**Salmonella Typhimurium SL1344 proteome after 4 h with 1 mM 7-methylindole versus DMSO mock [1-249 of 499]**

Salmonella enterica serovar Typhimurium SL1344 was grown for 4 h in LB with 0.3 M NaCl, either with 1 mM 7-methylindole or with the DMSO vehicle. 7-Methylindole is a carbon-methylated version of the gut metabolite indole and acts more strongly than indole itself. These compounds suppress expression of the SPI-1 invasion secretion system and, at higher concentrations, flagellar motility, possibly by acting as protonophores that dissipate the membrane proton gradient.

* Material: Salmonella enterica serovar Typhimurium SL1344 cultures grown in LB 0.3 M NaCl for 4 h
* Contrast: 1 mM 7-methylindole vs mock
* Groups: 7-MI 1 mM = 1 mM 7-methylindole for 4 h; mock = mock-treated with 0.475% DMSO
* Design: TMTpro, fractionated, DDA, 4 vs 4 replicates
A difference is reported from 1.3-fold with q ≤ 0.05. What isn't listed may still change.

Of 2446 proteins tested, 224 were higher and 275 lower in “7-MI 1 mM” than in “mock”.

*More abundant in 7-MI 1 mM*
* hypothetical secreted hydrolase (FQ312003.1_prot_CBW17564.1_1468)	4.3×, 4/4 agree
* outer membrane protein (FQ312003.1_prot_CBW17554.1_1458)	4×, 4/4 agree
* conserved hypothetical protein (yciG) [FQ312003.1_prot_CBW17754.1_1659]	3.9×, 4/4 agree
* conserved hypothetical protein (ymdF) [FQ312003.1_prot_CBW17155.1_1056]	3.7×, 4/4 agree
* conserved hypothetical protein (FQ312003.1_prot_CBW17538.1_1442)	3.6×, 4/4 agree
* conserved hypothetical protein (FQ312003.1_prot_CBW19108.1_3016)	3.4×, 4/4 agree
* manganese superoxide dismutase (sodA) [FQ312003.1_prot_CBW20093.1_4006]	2.7×, 4/4 agree
* Glutarate 2-hydroxylase (glaH) [E1WA38]	2.7×, 4/4 agree
* arginine N-succinyltransferase (astA) [FQ312003.1_prot_CBW17335.1_1236]	2.5×, 3/3 agree
* Regulation of MDR efflux (ramR) [FQ312003.1_prot_CBW16668.1_568]	2.5×, 4/4 agree
* conserved hypothetical protein (yigI) [FQ312003.1_prot_CBW20001.1_3913]	2.5×, 4/4 agree
* hypothetical exported protein (FQ312003.1_prot_CBW18868.1_2776)	2.4×, 4/4 agree
* hypothetical exported protein (FQ312003.1_prot_CBW17132.1_1033)	2.4×, 3/3 agree
* hypothetical aldehyde dehydrogenase (FQ312003.1_prot_CBW20539.1_4453)	2.3×, 4/4 agree
* conserved hypothetical protein (yhbO) [FQ312003.1_prot_CBW19338.1_3247]	2.3×, 4/4 agree
* conserved hypothetical protein (yciE) [FQ312003.1_prot_CBW17756.1_1661]	2.3×, 4/4 agree
* catalase (katN) [FQ312003.1_prot_CBW17757.1_1662]	2.2×, 4/4 agree
* hypothetical hydrolase (yecD) [FQ312003.1_prot_CBW17931.1_1836]	2.2×, 4/4 agree
* lysine decarboxylase (cadA) [FQ312003.1_prot_CBW18622.2_2530]	2.1×, 4/4 agree
* hypothetical lipoprotein (spr) [FQ312003.1_prot_CBW18287.1_2193]	2.1×, 2/2 agree
* hypothetical exported protein (FQ312003.1_prot_CBW20265.1_4178)	2.1×, 4/4 agree
* aconitate hydratase 1 (citrate hydro-lyase 1) (acnA) [FQ312003.1_prot_CBW17739.1_1643]	2.1×, 4/4 agree
* phosphopentomutase (deoB) [FQ312003.1_prot_CBW20585.1_4499]	2.1×, 4/4 agree
* Acetylornithine/succinyldiaminopimelate aminotransferase (argDa) [FQ312003.1_prot_CBW17334.1_1235]	2.1×, 4/4 agree
* conserved hypothetical protein (yciF) [FQ312003.1_prot_CBW17755.1_1660]	2.1×, 4/4 agree
* conserved hypothetical protein (ygaM) [FQ312003.1_prot_CBW18884.1_2792]	2.1×, 4/4 agree
* succinate-semialdehyde dehydrogenase (gabD) [FQ312003.1_prot_CBW18873.1_2781]	2×, 4/4 agree
* hypothetical GAB DTP gene cluster repressor (ygaF) [FQ312003.1_prot_CBW18872.1_2780]	2×, 4/4 agree
* succinylglutamic semialdehyde dehydrogenase (astD) [FQ312003.1_prot_CBW17336.1_1237]	2×, 4/4 agree
* Putative periplasmic protein (osmY) [FQ312003.1_prot_CBW20578.1_4492]	2×, 4/4 agree
* probable TonB-dependent receptor YncD precursor (yncD) [FQ312003.1_prot_CBW17612.1_1516]	2×, 4/4 agree
* probable secreted protein (SPI-6 associated) (sciZ) [FQ312003.1_prot_CBW16404.1_304]	2×, 4/4 agree
* acriflavine resistance protein E (protein envc) (acrE) [FQ312003.1_prot_CBW19458.1_3368]	2×, 4/4 agree
* conserved hypothetical protein (slsA) [FQ312003.1_prot_CBW19818.1_3728]	2×, 4/4 agree
* outer membrane protein x precursor (ompX) [FQ312003.1_prot_CBW16906.1_807]	2×, 4/4 agree
* hypothetical membrane protein (FQ312003.1_prot_CBW17291.1_1192)	2×, 4/4 agree
* conserved hypothetical protein (FQ312003.1_prot_CBW18011.2_1916)	1.9×, 4/4 agree
* hypothetical membrane protein (FQ312003.1_prot_CBW18870.1_2778)	1.9×, 3/3 agree
* conserved hypothetical protein (yqjH) [FQ312003.1_prot_CBW19285.1_3194]	1.9×, 4/4 agree
* Trehalose-phosphate phosphatase (otsB) [E1WGG9]	1.9×, 4/4 agree
* hypothetical decarboxylase (FQ312003.1_prot_CBW18475.1_2382)	1.9×, 4/4 agree
* conserved hypothetical protein (sufD) [FQ312003.1_prot_CBW17402.1_1303]	1.9×, 4/4 agree
* histidine ammonia-lyase (hutH) [FQ312003.1_prot_CBW16866.1_767]	1.9×, 4/4 agree
* acetyl-coenzyme A synthetase (acs) [FQ312003.1_prot_CBW20298.1_4211]	1.9×, 4/4 agree
* fructose-bisphosphate aldolase class I (fbaB) [FQ312003.1_prot_CBW18214.1_2120]	1.9×, 4/4 agree
* conserved hypothetical protein (yebE) [FQ312003.1_prot_CBW17908.1_1813]	1.9×, 4/4 agree
* hypothetical ABC transporter ATP/GTP-binding protein (FQ312003.1_prot_CBW17516.1_1420)	1.8×, 4/4 agree
* hypothetical zinc-dependant alcohol dehydrogenase (ybdR) [FQ312003.1_prot_CBW16703.1_603]	1.8×, 4/4 agree
* conserved hypothetical protein (ybhB) [FQ312003.1_prot_CBW16867.1_768]	1.8×, 4/4 agree
* Transaldolase (tal) [FQ312003.1_prot_CBW18538.1_2445]	1.8×, 4/4 agree
* large (alpha) subunit of th (fadB) [FQ312003.1_prot_CBW20027.1_3939]	1.8×, 4/4 agree
* hypothetical oxidoreductase (yohF) [FQ312003.1_prot_CBW18245.1_2151]	1.8×, 4/4 agree
* conserved hypothetical protein (ybeL) [FQ312003.1_prot_CBW16741.1_641]	1.8×, 4/4 agree
* hypothetical ABC transporter periplasmic binding protein (FQ312003.1_prot_CBW17518.1_1422)	1.8×, 4/4 agree
* catalase HPII (katE) [FQ312003.1_prot_CBW17349.1_1250]	1.8×, 4/4 agree
* hypothetical hydrolase (FQ312003.1_prot_CBW17584.1_1488)	1.7×, 4/4 agree
* conserved hypothetical protein (FQ312003.1_prot_CBW17292.1_1193)	1.7×, 4/4 agree
* pyruvate dehydrogenase (poxB) [FQ312003.1_prot_CBW16970.1_871]	1.7×, 4/4 agree
* acriflavin resistance protein A precursor (acrA) [FQ312003.1_prot_CBW16570.1_470]	1.7×, 4/4 agree
* probable aminotransferase (oat) [FQ312003.1_prot_CBW19289.1_3198]	1.7×, 4/4 agree
* serine/threonine protein kinase (rodA) [FQ312003.1_prot_CBW20035.1_3947]	1.7×, 4/4 agree
* RNA polymerase sigma subuni (rpoS) [FQ312003.1_prot_CBW19002.1_2910]	1.7×, 4/4 agree
* glycogen debranching protein (FQ312003.1_prot_CBW17583.1_1487)	1.7×, 4/4 agree
* potassium-transporting ATPase B chain (kdpB) [FQ312003.1_prot_CBW16786.1_686]	1.7×, 4/4 agree
* small (beta) subunit of the fatty acid-oxidizi (fadA) [FQ312003.1_prot_CBW20026.1_3938]	1.7×, 4/4 agree
* possible oxidoreductase (yghA) [FQ312003.1_prot_CBW19230.1_3138]	1.7×, 4/4 agree
* succinylarginine dihydrolase (astB) [FQ312003.1_prot_CBW17337.1_1238]	1.7×, 4/4 agree
* NADP-specific glutamate dehydrogenase (gdhA) [FQ312003.1_prot_CBW17330.1_1231]	1.7×, 4/4 agree
* respiratory nitrate reductase 2 beta chain (narY) [FQ312003.1_prot_CBW17603.1_1507]	1.7×, 4/4 agree
* respiratory nitrate reductase 1 beta chain (narH) [FQ312003.1_prot_CBW17786.1_1691]	1.7×, 4/4 agree
* purine nucleoside phosphorylase (deoD) [FQ312003.1_prot_CBW20586.1_4500]	1.7×, 4/4 agree
* chorismate lyase (ubiC) [FQ312003.1_prot_CBW20257.1_4170]	1.7×, 4/4 agree
* hypothetical lipoprotein (blc) [FQ312003.1_prot_CBW20362.1_4275]	1.7×, 4/4 agree
* hypothetical glutathione-S transferase (yfcG) [FQ312003.1_prot_CBW18420.1_2326]	1.7×, 4/4 agree
* conserved hypothetical protein (ybdK) [FQ312003.1_prot_CBW16671.1_571]	1.7×, 4/4 agree
* Alanine racemase (alr-a) [FQ312003.1_prot_CBW17825.1_1730]	1.7×, 4/4 agree
* hypothetical haloacid dehalogenase-like hydrolase (yihX) [FQ312003.1_prot_CBW20062.1_3975]	1.7×, 4/4 agree
* citrate synthase (gltA) [FQ312003.1_prot_CBW16810.1_711]	1.6×, 4/4 agree
* possible lipoprotein (ygdI) [FQ312003.1_prot_CBW19062.1_2970]	1.6×, 4/4 agree
* hypothetical NADP-dependent oxidoreductase (yncB) [FQ312003.1_prot_CBW17614.2_1518]	1.6×, 4/4 agree
* conserved hypothetical protein (yaiA) [FQ312003.1_prot_CBW16484.1_384]	1.6×, 2/2 agree
* hypothetical LysR-family transcriptional regulatory protein (ydcI) [FQ312003.1_prot_CBW17650.1_1554]	1.6×, 4/4 agree
* hypothetical glutathione peroxidase/vitamin B12 transport periplasmic protein BtuE (btuE) [FQ312003.1_prot_CBW17372.1_1273]	1.6×, 4/4 agree
* cytoplasmic trehalase (treF) [FQ312003.1_prot_CBW19662.1_3572]	1.6×, 4/4 agree
* cation transport regulator ChaB (chaB) [FQ312003.1_prot_CBW17793.1_1698]	1.6×, 4/4 agree
* protease DO precursor (htrA) [FQ312003.1_prot_CBW16312.1_212]	1.6×, 4/4 agree
* Trehalose-6-phosphate synthase (otsA) [E1WGG8]	1.6×, 4/4 agree
* respiratory nitrate reductase 2 alpha chain (narZ) [FQ312003.1_prot_CBW17602.1_1506]	1.6×, 4/4 agree
* hypothetical acetyltransferase (FQ312003.1_prot_CBW17881.1_1786)	1.6×, 4/4 agree
* conserved hypothetical protein (ybhP) [FQ312003.1_prot_CBW16887.1_788]	1.6×, 4/4 agree
* cell filamentation protein Fic (fic) [FQ312003.1_prot_CBW19532.1_3442]	1.6×, 4/4 agree
* uridine phosphorylase (udp) [FQ312003.1_prot_CBW20013.1_3925]	1.6×, 4/4 agree
* aldehyde dehydrogenase B (aldB) [FQ312003.1_prot_CBW19738.1_3648]	1.6×, 4/4 agree
* conserved hypothetical protein (ydiU) [FQ312003.1_prot_CBW17376.1_1277]	1.6×, 4/4 agree
* 4-aminobutyrate aminotransferase (gabT) [FQ312003.1_prot_CBW18874.1_2782]	1.6×, 4/4 agree
* hypothetical membrane protein (yhjD) [FQ312003.1_prot_CBW19667.1_3577]	1.6×, 4/4 agree
* DNA protection during starvation protein (dps) [FQ312003.1_prot_CBW16904.1_805]	1.6×, 4/4 agree
* urocanate hydratase (hutU) [FQ312003.1_prot_CBW16865.1_766]	1.6×, 4/4 agree
* hypothetical exported protein (ycfS) [FQ312003.1_prot_CBW17248.1_1149]	1.6×, 4/4 agree
* D-amino acid dehydrogenase small subunit (dadA) [FQ312003.1_prot_CBW17826.1_1731]	1.6×, 4/4 agree
* possible multicopper oxidase precursor (cueO) [FQ312003.1_prot_CBW16271.1_171]	1.6×, 4/4 agree
* probable trp operon repressor (trpR) [FQ312003.1_prot_CBW20599.1_4513]	1.6×, 4/4 agree
* conserved hypothetical protein (yjbJ) [FQ312003.1_prot_CBW20263.1_4176]	1.6×, 4/4 agree
* periplasmic maltose-binding protein (malE) [FQ312003.1_prot_CBW20253.1_4166]	1.6×, 4/4 agree
* hypothetical hydrolase (FQ312003.1_prot_CBW17585.1_1489)	1.6×, 4/4 agree
* respiratory nitrate reductase 1 alpha chain (narG) [FQ312003.1_prot_CBW17787.1_1692]	1.6×, 4/4 agree
* conserved hypothetical protein (ygaU) [FQ312003.1_prot_CBW18877.1_2785]	1.5×, 4/4 agree
* hypothetical glutamate dehydrogenase (FQ312003.1_prot_CBW17818.1_1723)	1.5×, 4/4 agree
* oxygen-insensitive NAD(P)H nitroreductase (nfnB) [FQ312003.1_prot_CBW16666.1_566]	1.5×, 4/4 agree
* conserved hypothetical protein (elaB) [FQ312003.1_prot_CBW18382.1_2288]	1.5×, 4/4 agree
* pyruvate (nifJ) [FQ312003.1_prot_CBW17676.1_1580]	1.5×, 4/4 agree
* hypothetical membrane protein (ybiO) [FQ312003.1_prot_CBW16900.1_801]	1.5×, 4/4 agree
* conserved hypothetical protein (sufB) [FQ312003.1_prot_CBW17400.1_1301]	1.5×, 4/4 agree
* possible ATP-binding protein (FQ312003.1_prot_CBW17611.1_1515)	1.5×, 4/4 agree
* glutathione s-transferase family protein (yliJ) [FQ312003.1_prot_CBW16935.1_836]	1.5×, 4/4 agree
* hypothetical ABC transport ATP-binding subunit (sufC) [FQ312003.1_prot_CBW17401.1_1302]	1.5×, 4/4 agree
* hypothetical ion-channel protein (FQ312003.1_prot_CBW18476.1_2383)	1.5×, 4/4 agree
* Hypothetical UPF0312 protein <ORFName> precursor. (yceI) [FQ312003.1_prot_CBW17190.1_1091]	1.5×, 4/4 agree
* nucleoside diphosphate kinase (ndk) (ndk) [FQ312003.1_prot_CBW18589.1_2497]	1.5×, 4/4 agree
* glutamate/aspartate transport system permease protein GltK (gltK) [FQ312003.1_prot_CBW16751.1_651]	1.5×, 4/4 agree
* transketolase 2 (tktB) [FQ312003.1_prot_CBW18539.1_2446]	1.5×, 4/4 agree
* alcohol dehydrogenase (adhP) [FQ312003.1_prot_CBW17592.1_1496]	1.5×, 4/4 agree
* primosomal replication protein N (priC) [FQ312003.1_prot_CBW16575.1_475]	1.5×, 4/4 agree
* bacterioferritin (bfr) [FQ312003.1_prot_CBW19505.1_3415]	1.5×, 4/4 agree

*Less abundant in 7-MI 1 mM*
* pathogenicity island 1 Type III secretion system effector protein (sipB) [FQ312003.1_prot_CBW18962.1_2870]	16×, 4/4 agree
* type III secretion-associated chaperone (sicA) [FQ312003.1_prot_CBW18963.1_2871]	16×, 4/4 agree
* Cell invasion protein SipA (sipA) [E1WAC6]	11×, 4/4 agree
* Type III secretion system effector protein SopA-required for invasion and bacterial escape from the SCV (sopA) [FQ312003.1_prot_CBW18139.1_2044]	11×, 4/4 agree
* surface presentation of antigens protein (associated with type III secretion and virulence) (invJ) [FQ312003.1_prot_CBW18969.1_2877]	11×, 4/4 agree
* surface presentation of antigens protein (associated with type III secretion and virulence) (spaO) [FQ312003.1_prot_CBW18968.1_2876]	9.9×, 4/4 agree
* sopB [FQ312003.1_prot_CBW17126.1_1027]	9.1×, 4/4 agree
* SPI-1 type 3 secretion system translocon protein SctB (sctB1) [E1WAC8]	8.7×, 4/4 agree
* probable aspartate racemase (FQ312003.1_prot_CBW20529.1_4443)	6.9×, 4/4 agree
* hypothetical type-I secretion protein (siiC) [FQ312003.1_prot_CBW20282.1_4195]	5.9×, 4/4 agree
* pathogenicity island 1 Type III secretion system apparatus-part of the Translocon (sipD) [FQ312003.1_prot_CBW18960.1_2868]	5.8×, 4/4 agree
* Type III secretion system effector protein, invasion-associated secreted protein-by rearranging the actin cytoskeleton and disrupting tight junctions (sopE) [FQ312003.1_prot_CBW18776.1_2684]	5.6×, 2/2 agree
* secretory apparatus of type III secretion system (invA) [FQ312003.1_prot_CBW18973.1_2881]	5.6×, 4/4 agree
* type III secretion apparatus component (prgH) [FQ312003.1_prot_CBW18952.1_2860]	5.4×, 4/4 agree
* propanediol utilization ferredoxin (pduS) [FQ312003.1_prot_CBW18125.1_2030]	5.2×, 2/2 agree
* secretory apparatus ATP synthase (associated with virulence) (invC) [FQ312003.1_prot_CBW18971.1_2879]	5.1×, 4/4 agree
* type III secretion system apparatus (prgI) [FQ312003.1_prot_CBW18951.1_2859]	5.1×, 4/4 agree
* SPI-1 type 3 secretion system stator protein (sctL1) [E1WAB4]	5.1×, 4/4 agree
* SPI-1 type 3 secretion system pilotin (invH) [E1WAE4]	5×, 4/4 agree
* hypothetical outer membrane protein (FQ312003.1_prot_CBW17359.1_1260)	5×, 4/4 agree
* Type III secretion system effector protein-involved in bacterial invasion, also promotes secretion or accumulation of fluid (sopD) [FQ312003.1_prot_CBW19023.1_2931]	4.8×, 3/3 agree
* chaperone protein for type III secretion system effectors (invB) [FQ312003.1_prot_CBW18972.1_2880]	4.8×, 4/4 agree
* Type III secretion system effector protein, Inhibits Cdc42 and Ra (sptP) [FQ312003.1_prot_CBW18956.1_2864]	4.7×, 4/4 agree
* Transcriptional regulator SirC (sirC) [E1WAB2]	4.7×, 2/2 agree
* large repetitive protein (siiE) [FQ312003.1_prot_CBW20284.1_4197]	4.5×, 4/4 agree
* putrescine-ornithine antiporter (potE) [FQ312003.1_prot_CBW16781.1_681]	4.5×, 2/2 agree
* diol dehydratase small subunit (pduE) [FQ312003.1_prot_CBW18114.1_2019]	4.4×, 4/4 agree
* hypothetical anaerobic C4 dicarboxylate membrane transport protein (FQ312003.1_prot_CBW19658.1_3568)	4.3×, 4/4 agree
* hypothetical propanediol utilization protein PduB (pduB) [FQ312003.1_prot_CBW18111.1_2016]	4.3×, 4/4 agree
* type III secretion system secretory apparatus (invG) [FQ312003.1_prot_CBW18975.1_2883]	4.1×, 4/4 agree
* invasion protein regulator (hilA) [FQ312003.1_prot_CBW18954.1_2862]	4×, 4/4 agree
* hypothetical membrane protein (yjiH) [FQ312003.1_prot_CBW20533.1_4447]	3.9×, 4/4 agree
* Type III secretion system effector protein, leucine rich repeat-Acts as a ubiquitin ligase for thioredoxin. Also targets the ERdj3 chaperone of mammalian cells (slrP) [FQ312003.1_prot_CBW16874.1_775]	3.8×, 4/4 agree
* cytochrome c-type protein NapB precursor (napB) [FQ312003.1_prot_CBW18328.1_2234]	3.8×, 3/3 agree
* cytochrome c-type protein (torC) [FQ312003.1_prot_CBW19880.1_3791]	3.8×, 4/4 agree
* trimethylamine-N-oxide reductase precursor (torA) [FQ312003.1_prot_CBW19879.1_3790]	3.7×, 4/4 agree
* hypothetical integral membrane protein (siiB) [FQ312003.1_prot_CBW20281.1_4194]	3.6×, 4/4 agree
* glycerol dehydratase large subunit (dhaB) [FQ312003.1_prot_CBW18112.1_2017]	3.6×, 4/4 agree
* hypothetical bacteriophage lipoprotein (FQ312003.1_prot_CBW17060.1_961)	3.3×, 4/4 agree
* diol dehydratase medium subunit (pduD) [FQ312003.1_prot_CBW18113.1_2018]	3.2×, 4/4 agree
* type III secretion system secretory apparatus (spaP) [FQ312003.1_prot_CBW18967.1_2875]	3.2×, 3/3 agree
* hypothetical protein (FQ312003.1_prot_CBW19211.1_3119)	3.2×, 4/4 agree
* propionate kinase (tdcD) [FQ312003.1_prot_CBW19312.1_3221]	3.1×, 4/4 agree
* probable hydrogenase-2 cytochrome b subunit (hybB) [FQ312003.1_prot_CBW19221.1_3129]	3.1×, 2/2 agree
* cell invasion protein (pipC) [FQ312003.1_prot_CBW17125.1_1026]	3×, 4/4 agree
* hypothetical propanediol utilization protein (pduA) [FQ312003.1_prot_CBW18110.1_2015]	2.9×, 4/4 agree
* propanediol utilization protein (pduJ) [FQ312003.1_prot_CBW18117.1_2022]	2.9×, 3/3 agree
* possible methyltransferase (FQ312003.1_prot_CBW17663.1_1567)	2.8×, 4/4 agree
* dimethyl sulfoxide reductase (FQ312003.1_prot_CBW18593.2_2501)	2.8×, 4/4 agree
* FliZ protein (fliZ) [FQ312003.1_prot_CBW17979.1_1884]	2.7×, 4/4 agree
* flagellar protein FliS (fliS) [FQ312003.1_prot_CBW17985.1_1890]	2.7×, 4/4 agree
* propanediol utilization protein (pduG) [FQ312003.1_prot_CBW18115.1_2020]	2.7×, 4/4 agree
* motility protein A (motA) [FQ312003.1_prot_CBW17952.1_1857]	2.7×, 4/4 agree
* cytochrome C-type biogenesis protein (ccmF2) [FQ312003.1_prot_CBW18321.1_2227]	2.6×, 4/4 agree
* sirohydrochlorin cobaltochelatase (ec 4.99.1.3) (cbiK) [FQ312003.1_prot_CBW18097.1_2002]	2.6×, 4/4 agree
* catabolic threonine dehydratase (tdcB) [FQ312003.1_prot_CBW19314.1_3223]	2.6×, 4/4 agree
* probable cytochrome c peroxidase (yhjA) [FQ312003.1_prot_CBW19877.1_3788]	2.6×, 4/4 agree
* hypothetical receptor/regulator protein (FQ312003.1_prot_CBW18385.1_2291)	2.6×, 4/4 agree
* flagellin (fljB) [FQ312003.1_prot_CBW18855.1_2763]	2.5×, 4/4 agree
* serine transporter (sdaC) [FQ312003.1_prot_CBW19049.1_2957]	2.5×, 4/4 agree
* type III secretion system apparatus (prgK) [FQ312003.1_prot_CBW18949.1_2857]	2.5×, 4/4 agree
* hydrogenase-2 small chain protein (hypO) [FQ312003.1_prot_CBW19223.1_3131]	2.5×, 4/4 agree
* flagellin (fliC) [FQ312003.1_prot_CBW17983.1_1888]	2.4×, 4/4 agree
* competence gene-DNA binding and transport (comE1) [FQ312003.1_prot_CBW16548.1_448]	2.4×, 2/2 agree
* aspartate carbamoyltransferase regulatory subunit (pyrI) [FQ312003.1_prot_CBW20478.1_4392]	2.4×, 4/4 agree
* outer membrane protein F precursor (ompF) [FQ312003.1_prot_CBW17032.1_933]	2.3×, 4/4 agree
* Flagellar P-ring protein precursor (flgI) [FQ312003.1_prot_CBW17214.1_1115]	2.3×, 4/4 agree
* cytochrome c-type protein NapC (napC) [FQ312003.1_prot_CBW18327.1_2233]	2.3×, 2/2 agree
* flagellar motor switch protein FliM (fliM) [FQ312003.1_prot_CBW18000.1_1905]	2.3×, 4/4 agree
* outer membrane protein (ompN) [FQ312003.1_prot_CBW17499.1_1402]	2.3×, 4/4 agree
* probable isoaspartyl dipeptidase (iadA) [FQ312003.1_prot_CBW20531.1_4445]	2.3×, 4/4 agree
* anaerobic C4-dicarboxylate transporter (dcuA) [FQ312003.1_prot_CBW20348.1_4261]	2.3×, 4/4 agree
* asparagine synthetase A (asnA) [FQ312003.1_prot_CBW19935.1_3846]	2.2×, 4/4 agree
* Outer membrane protein (ompD) [FQ312003.1_prot_CBW17597.1_1501]	2.2×, 4/4 agree
* hydrogenase-2 small subunit (hybA) [FQ312003.1_prot_CBW19222.1_3130]	2.2×, 4/4 agree
* hypothetical transporter (FQ312003.1_prot_CBW17398.1_1299)	2.2×, 3/3 agree
* N-acetylneuraminate lyase (nanA) [FQ312003.1_prot_CBW19407.1_3317]	2.2×, 4/4 agree
* hypothetical dimethyl sulphoxide reductase subunit (dmsA1) [FQ312003.1_prot_CBW17524.1_1428]	2.2×, 4/4 agree
* hydrogenase-2 large subunit (hybC) [FQ312003.1_prot_CBW19220.1_3128]	2.2×, 4/4 agree
* outer membrane invasion protein (PagC) (pagC) [FQ312003.1_prot_CBW17279.1_1180]	2.1×, 2/2 agree
* transcriptional activator CaiF (caiF) [FQ312003.1_prot_CBW16170.1_69]	2.1×, 2/2 agree
* protoheme transport protein (ccmC2) [FQ312003.1_prot_CBW18324.1_2230]	2.1×, 2/2 agree
* ketol-acid reductoisomerase (ilvC) [FQ312003.1_prot_CBW19958.1_3870]	2.1×, 4/4 agree
* arginine deiminase (FQ312003.1_prot_CBW20485.1_4399)	2.1×, 4/4 agree
* hypothetical anaerobic dimethyl sulfoxide reductase chain A (FQ312003.1_prot_CBW20329.1_4242)	2.1×, 4/4 agree
* lysine-N-methylase (ec 2.1.1.-) (lysine N-methyltransferase) (fliB) [FQ312003.1_prot_CBW17982.1_1887]	2.1×, 4/4 agree
* cytochrome d ubiquinol oxidase subunit I (cydA) [FQ312003.1_prot_CBW16820.1_721]	2×, 4/4 agree
* methyl-accepting chemotaxis protein II (FQ312003.1_prot_CBW19287.1_3196)	2×, 4/4 agree
* flagellum-specific ATP synthase (fliI) [FQ312003.1_prot_CBW17996.1_1901]	2×, 4/4 agree
* hypothetical dimethyl sulphoxide reductase subunit (dmsA2) [FQ312003.1_prot_CBW17523.1_1427]	2×, 4/4 agree
* probable nitrate reductase (napA) [FQ312003.1_prot_CBW18331.1_2237]	2×, 4/4 agree
* purine binding chemotaxis protein (cheW) [FQ312003.1_prot_CBW17949.1_1854]	2×, 4/4 agree
* hydrogenase-2 component protein (hybD) [FQ312003.1_prot_CBW19219.1_3127]	2×, 4/4 agree
* motility protein B (motB) [FQ312003.1_prot_CBW17951.1_1856]	2×, 4/4 agree
* periplasmic sulphate binding protein (sbp) [FQ312003.1_prot_CBW20101.1_4014]	2×, 2/2 agree
* probable carbon starvation protein (cstAb) [FQ312003.1_prot_CBW20552.1_4466]	1.9×, 4/4 agree
* anaerobic dimethyl sulfoxide reductase chain C (dmsC) [FQ312003.1_prot_CBW17000.1_901]	1.9×, 4/4 agree
* anaerobic dimethyl sulfoxide reductase chain B (dmsB) [FQ312003.1_prot_CBW16999.1_900]	1.9×, 4/4 agree
* methyl-accepting chemotaxis citrate transducer (tcp) [FQ312003.1_prot_CBW19636.1_3546]	1.9×, 4/4 agree
* precorrin-4 C11-methyltransferase (cbiF) [FQ312003.1_prot_CBW18101.1_2006]	1.9×, 4/4 agree
* hypothetical lipopolysaccharide modification protein (yfbG) [FQ312003.1_prot_CBW18370.1_2276]	1.9×, 4/4 agree
* carbamate kinase (FQ312003.1_prot_CBW20484.1_4398)	1.9×, 4/4 agree
* hypothetical membrane protein (FQ312003.1_prot_CBW19663.1_3573)	1.9×, 4/4 agree
* cobalamin biosynthesis protein (cbiG) [FQ312003.1_prot_CBW18100.1_2005]	1.9×, 4/4 agree
* anaerobic dimethyl sulfoxide reductase chain A (dmsA) [FQ312003.1_prot_CBW16998.1_899]	1.9×, 4/4 agree
* aerotaxis receptor protein (aer) [FQ312003.1_prot_CBW19288.1_3197]	1.9×, 4/4 agree
* hypothetical lipoprotein (ybfN) [FQ312003.1_prot_CBW16769.1_669]	1.8×, 3/3 agree
* Cobyrinic acid A,C-diamide synthase. (cbiA) [FQ312003.1_prot_CBW18107.1_2012]	1.8×, 3/3 agree
* chemotaxis protein CheZ (cheZ) [FQ312003.1_prot_CBW17944.1_1849]	1.8×, 4/4 agree
* hypothetical CoA-dependent proprionaldehyde dehydrogenase (pduP) [FQ312003.1_prot_CBW18123.1_2028]	1.8×, 4/4 agree
* high affinity ribose transport protein (rbsC) [FQ312003.1_prot_CBW19941.1_3852]	1.8×, 4/4 agree
* flagellar basal-body M-ring protein (fliF) [FQ312003.1_prot_CBW17993.1_1898]	1.8×, 4/4 agree
* anaerobic C4-dicarboxylate transporter (dcuB) [FQ312003.1_prot_CBW20324.1_4237]	1.8×, 4/4 agree
* flagella biosynthesis protein (fliL) [FQ312003.1_prot_CBW17999.1_1904]	1.8×, 4/4 agree
* Dethiobiotin synthetase (bioDb) [FQ312003.1_prot_CBW17514.1_1418]	1.8×, 2/2 agree
* hypothetical membrane protein (yidE) [FQ312003.1_prot_CBW19864.1_3775]	1.8×, 3/3 agree
* virulence protein (srfA) [FQ312003.1_prot_CBW17618.1_1522]	1.8×, 4/4 agree
* chemotaxis protein methyltransferase (cheR) [FQ312003.1_prot_CBW17947.1_1852]	1.8×, 3/3 agree
* protoheme transport protein (ccmE2) [FQ312003.1_prot_CBW18322.1_2228]	1.8×, 4/4 agree
* hypothetical transcriptional regulator (FQ312003.1_prot_CBW20481.1_4395)	1.8×, 4/4 agree
* flagellar motor switch protein FliG (fliG) [FQ312003.1_prot_CBW17994.1_1899]	1.8×, 4/4 agree
* ornithine carbamoyltransferase (FQ312003.1_prot_CBW20483.1_4397)	1.8×, 4/4 agree
* precorrin-3 C17-methyltransferase (cbiH) [FQ312003.1_prot_CBW18099.1_2004]	1.8×, 4/4 agree
* methyl-accepting chemotaxis protein (FQ312003.1_prot_CBW19225.1_3133)	1.8×, 4/4 agree
* hypothetical membrane protein (yijP) [FQ312003.1_prot_CBW20156.1_4069]	1.8×, 4/4 agree

SPI-1 type III secretion proteins and effectors fall most sharply, led by SipB, SicA, SipA and SopA, and propanediol utilization proteins (PduB, PduE, PduS) decline as well. The phase-2 flagellin FljB and the flagellar ATPase FliI are also lower, consistent with motility being affected at this dose. Among the increases are stress proteins (SodA, KatN), the efflux regulator RamR and arginine succinyltransferase pathway enzymes (AstA, AstD).